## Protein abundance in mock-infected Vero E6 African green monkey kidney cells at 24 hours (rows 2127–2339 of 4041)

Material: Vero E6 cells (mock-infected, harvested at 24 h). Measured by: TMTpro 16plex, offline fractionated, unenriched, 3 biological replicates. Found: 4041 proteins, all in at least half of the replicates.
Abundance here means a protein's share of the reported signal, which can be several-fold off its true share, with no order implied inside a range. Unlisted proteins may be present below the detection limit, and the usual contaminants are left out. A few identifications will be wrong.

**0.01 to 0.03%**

| Gene | Name |
| --- | --- |
| A0A0D9R114 | Ubiquitin carboxyl-terminal hydrolase 32 |
| A0A0D9R8P8 | SAP domain-containing protein |
| A0A0D9R8R4 | L27 domain-containing protein |
| A0A0D9RKE7 | Sperm-associated antigen 7 |
| A0A0D9RNU0 | DiGeorge syndrome critical region gene 6 |
| A0A0D9SBL1 | WD_REPEATS_REGION domain-containing protein |
| A0A0D9SDN7 | Ring finger protein 113B |
| ABCB6 | ATP binding cassette subfamily B member 6 (Langereis blood group) |
| ABCC1 | ATP binding cassette subfamily C member 1 |
| ACAD9 | Acyl-CoA dehydrogenase family member 9 |
| ACP1 | LMWPc domain-containing protein |
| AGRN | Agrin |
| AKAP8 | A-kinase anchoring protein 8 |
| ALDH2 | Aldedh domain-containing protein |
| AMACR | Alpha-methylacyl-CoA racemase |
| ANKRD17 | Ankyrin repeat domain 17 |
| ANXA7 | Annexin |
| AP2A1 | Alpha_adaptinC2 domain-containing protein |
| ARL6IP4 | ADP ribosylation factor like GTPase 6 interacting protein 4 |
| ASAH1 | N-acylsphingosine amidohydrolase 1 |
| ATG14 | Autophagy related 14 |
| ATG16L1 | Autophagy related 16 like 1 |
| BLMH | Bleomycin hydrolase |
| C7orf50 | Chromosome 7 open reading frame 50 |
| C8orf33 | Chromosome 8 open reading frame 33 |
| CAPZA1 | F-actin-capping protein subunit alpha |
| CASP8 | Caspase 8 |
| CCDC47 | Coiled-coil domain containing 47 |
| CCDC51 | Coiled-coil domain containing 51 |
| CCNB1 | Cyclin B1 |
| CCNE1 | Cyclin E1 |
| CDC27 | Cell division cycle 27 |
| CHD8 | Chromodomain-helicase-DNA-binding protein 8 |
| CHM | Rab proteins geranylgeranyltransferase component A |
| CLIP4 | CAP-Gly domain containing linker protein family member 4 |
| CLUH | Clustered mitochondria protein homolog |
| CMPK1 | UMP-CMP kinase |
| COG8 | Conserved oligomeric Golgi complex subunit 8 |
| COMMD8 | COMM domain containing 8 |
| COMMD9 | COMM domain containing 9 |
| COPS2 | COP9 signalosome subunit 2 |
| CRTC1 | CREB regulated transcription coactivator 1 |
| CSNK1D | Casein kinase 1 delta |
| CWC25 | CWC25 spliceosome associated protein homolog |
| CXADR | CXADR Ig-like cell adhesion molecule |
| CXorf38 | Chromosome X open reading frame 38 |
| DDX41 | DEAD-box helicase 41 |
| DEGS1 | Delta 4-desaturase, sphingolipid 1 |
| DHX35 | DEAH-box helicase 35 |
| DIABLO | Diablo IAP-binding mitochondrial protein |
| DNAJB4 | DnaJ heat shock protein family (Hsp40) member B4 |
| DNAJC3 | DnaJ heat shock protein family (Hsp40) member C3 |
| DOP1B | DOP1 leucine zipper like protein B |
| DPYD | Dihydropyrimidine dehydrogenase |
| DSN1 | DSN1 component of MIS12 kinetochore complex |
| DTD1 | D-aminoacyl-tRNA deacylase |
| DVL3 | Dishevelled segment polarity protein 3 |
| EFR3A | EFR3 homolog A |
| EIF2B2 | Eukaryotic translation initiation factor 2B subunit beta |
| EMC6 | ER membrane protein complex subunit 6 |
| EMC7 | ER membrane protein complex subunit 7 |
| ERCC4 | ERCC excision repair 4, endonuclease catalytic subunit |
| ETFDH | Electron transfer flavoprotein-ubiquinone oxidoreductase |
| EXOC1 | Exocyst complex component 1 |
| EXOC5 | Exocyst complex component 5 |
| EXOC7 | Exocyst complex component 7 |
| EXOC8 | Exocyst complex component 8 |
| GCFC2 | GC-rich sequence DNA-binding factor 2 |
| GGA1 | Golgi associated, gamma adaptin ear containing, ARF binding protein 1 |
| GOLT1B | Golgi transport 1B |
| GPRIN1 | G protein regulated inducer of neurite outgrowth 1 |
| GRK2 | G protein-coupled receptor kinase |
| GRPEL1 | GrpE protein homolog |
| HMG20B | High mobility group 20B |
| HNRNPH3 | Heterogeneous nuclear ribonucleoprotein H3 |
| HPS6 | Hermansky-Pudlak syndrome 6 protein homolog |
| HSD17B8 | Hydroxysteroid 17-beta dehydrogenase 8 |
| HSPB1 | Heat shock protein family B (small) member 1 |
| IDH3A | Isocitrate dehydrogenase |
| IRF9 | Interferon regulatory factor 9 |
| KIF15 | Kinesin family member 15 |
| KIF7 | Kinesin family member 7 |
| KIFC3 | Kinesin family member C3 |
| L2HGDH | L-2-hydroxyglutarate dehydrogenase |
| LAMTOR4 | Late endosomal/lysosomal adaptor, MAPK and MTOR activator 4 |
| LIMK1 | LIM domain kinase 1 |
| LMF1 | Lipase maturation factor |
| LRWD1 | Leucine rich repeats and WD repeat domain containing 1 |
| MAPK12 | Mitogen-activated protein kinase |
| MCM5 | DNA helicase |
| MED20 | Mediator of RNA polymerase II transcription subunit 20 |
| MGST1 | Microsomal glutathione S-transferase 1 |
| MID1IP1 | MID1 interacting protein 1 |
| MITF | Melanocyte inducing transcription factor |
| MRM2 | Mitochondrial rRNA methyltransferase 2 |
| MRPL41 | Mitochondrial ribosomal protein L41 |
| MRTFA | Myocardin related transcription factor A |
| MSANTD2 | Myb/SANT DNA binding domain containing 2 |
| MYD88 | Myeloid differentiation primary response protein MyD88 |
| NDUFAF5 | NADH:ubiquinone oxidoreductase complex assembly factor 5 |
| NDUFS7 | NADH:ubiquinone oxidoreductase core subunit S7 |
| NEK1 | NIMA related kinase 1 |
| NF2 | Neurofibromin 2 |
| NVL | Nuclear VCP like |
| PBRM1 | Polybromo 1 |
| PCF11 | PCF11 cleavage and polyadenylation factor subunit |
| PHF6 | PHD finger protein 6 |
| PHYKPL | 5-phosphohydroxy-L-lysine phospho-lyase |
| PIEZO1 | Piezo-type mechanosensitive ion channel component |
| PLXNA1 | Plexin A1 |
| PMS1 | PMS1 homolog 1, mismatch repair system component |
| PNISR | PNN interacting serine and arginine rich protein |
| POFUT1 | Protein O-fucosyltransferase 1 |
| POLR1E | RNA polymerase I subunit E |
| PPP1R14A | Protein phosphatase 1 regulatory inhibitor subunit 14A |
| PPP4R3A | Protein phosphatase 4 regulatory subunit 3A |
| PRKCD | Protein kinase C delta type |
| PRPS1 | Ribose-phosphate pyrophosphokinase 1 |
| PSMA2 | Proteasome subunit alpha type |
| PSMA4 | Proteasome subunit alpha type |
| PSMB1 | Proteasome subunit beta |
| PTGR2 | Prostaglandin reductase 2 |
| PTPN13 | Protein tyrosine phosphatase non-receptor type 13 |
| PURB | Purine rich element binding protein B |
| RAB29 | RAB29, member RAS oncogene family |
| RARS2 | Arginyl-tRNA synthetase 2, mitochondrial |
| RBM5 | RNA binding motif protein 5 |
| RBX1 | E3 ubiquitin-protein ligase RBX1 |
| RDH13 | Retinol dehydrogenase 13 |
| RER1 | Protein RER1 |
| RGS7 | Regulator of G protein signaling 7 |
| RHOG | Ras homolog family member G |
| RINT1 | RAD50 interactor 1 |
| RMC1 | Regulator of MON1-CCZ1 |
| RPTOR | Regulatory associated protein of MTOR complex 1 |
| RXRB | Retinoid X receptor beta |
| SAP18 | Sin3A associated protein 18 |
| SCAMP1 | Secretory carrier-associated membrane protein |
| SDHB | Succinate dehydrogenase [ubiquinone] iron-sulfur subunit, mitochondrial |
| SEC16A | Protein transport protein sec16 |
| SEC61B | Protein transport protein Sec61 subunit beta |
| SEH1L | SEH1 like nucleoporin |
| SERAC1 | Serine active site containing 1 |
| SESN2 | Sestrin 2 |
| SGPP1 | Sphingosine-1-phosphate phosphatase 1 |
| SLC44A2 | Solute carrier family 44 member 2 |
| SLC8A1 | Solute carrier family 8 member A1 |
| SMAD4 | Mothers against decapentaplegic homolog |
| SMARCE1 | SWI/SNF related, matrix associated, actin dependent regulator of chromatin, subfamily e, member 1 |
| SQOR | Pyr_redox_2 domain-containing protein |
| SSB | Small RNA binding exonuclease protection factor La |
| STX17 | Syntaxin 17 |
| SUSD5 | Sushi domain containing 5 |
| TEAD1 | TEA domain transcription factor 1 |
| TENM3 | Teneurin transmembrane protein 3 |
| TM9SF3 | Transmembrane 9 superfamily member |
| TMEM30A | Cell cycle control protein |
| TMUB1 | Transmembrane and ubiquitin like domain containing 1 |
| TPBG | Trophoblast glycoprotein |
| TPI1 | Triosephosphate isomerase |
| TRAPPC10 | Trafficking protein particle complex subunit 10 |
| TRAPPC11 | Trafficking protein particle complex 11 |
| TRAPPC13 | Trafficking protein particle complex 13 |
| TRIR | Telomerase RNA component interacting RNase |
| TRUB1 | TruB pseudouridine synthase family member 1 |
| TSPYL1 | TSPY like 1 |
| TTC21B | Tetratricopeptide repeat domain 21B |
| TTC7B | Tetratricopeptide repeat domain 7B |
| UBE4A | Ubiquitination factor E4A |
| VPS13C | Vacuolar protein sorting 13 homolog C |
| VPS4A | vesicle-fusing ATPase |
| WASL | WASP like actin nucleation promoting factor |
| WDFY3 | WD repeat and FYVE domain containing 3 |
| WDR92 | WD repeat domain 92 |
| WIPI2 | WD repeat domain, phosphoinositide interacting 2 |
| XPC | XPC complex subunit, DNA damage recognition and repair factor |
| YBX3 | Y-box binding protein 3 |
| ZC2HC1A | Zinc finger C2HC-type containing 1A |
| ZC3H13 | Zinc finger CCCH-type containing 13 |
| ZC3H14 | Zinc finger CCCH-type containing 14 |
| ZCCHC8 | Zinc finger CCHC-type containing 8 |
| ZFR | Zinc finger RNA binding protein |
| ZMYM3 | Zinc finger MYM-type containing 3 |
| ZNF638 | Zinc finger protein 638 |

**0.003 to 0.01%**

| Gene name | Protein |
| --- | --- |
| A0A0D9RX77 | Phosducin domain-containing protein |
| A0A0D9S0A1 | S-adenosyl-L-methionine-dependent tRNA 4-demethylwyosine synthase TYW1 |
| ACTR1B | Actin related protein 1B |
| BPNT1 | 3(2), 5-bisphosphate nucleotidase 1 |
| C4orf33 | Chromosome 4 open reading frame 33 |
| CBFB | Core-binding factor subunit beta |
| CDC42EP3 | CDC42 effector protein 3 |
| CPPED1 | Calcineurin like phosphoesterase domain containing 1 |
| DUS2 | Dihydrouridine synthase 2 |
| EI24 | EI24 autophagy associated transmembrane protein |
| GFM1 | Elongation factor G, mitochondrial |
| GLG1 | Golgi glycoprotein 1 |
| GOPC | PDZ domain-containing protein |
| GTF2A1 | General transcription factor IIA subunit 1 |
| LPP | LIM domain containing preferred translocation partner in lipoma |
| MLYCD | Malonyl-CoA decarboxylase |
| NAMPT | Nicotinamide phosphoribosyltransferase |
| NBEAL1 | Neurobeachin like 1 |
| PLEKHG3 | Pleckstrin homology and RhoGEF domain containing G3 |
| RASA2 | RAS p21 protein activator 2 |
| RCL1 | RNA terminal phosphate cyclase like 1 |
| RGL2 | Ral guanine nucleotide dissociation stimulator like 2 |
| RPL10L | Ribosomal protein L10 like |
| SHOC2 | SHOC2 leucine rich repeat scaffold protein |
| STK25 | Serine/threonine kinase 25 |
| TBC1D9B | TBC1 domain family member 9B |
| TTC7A | Tetratricopeptide repeat domain 7A |
| TUBGCP6 | Tubulin gamma complex associated protein 6 |
| VPS33B | Vacuolar protein sorting-associated protein 33B |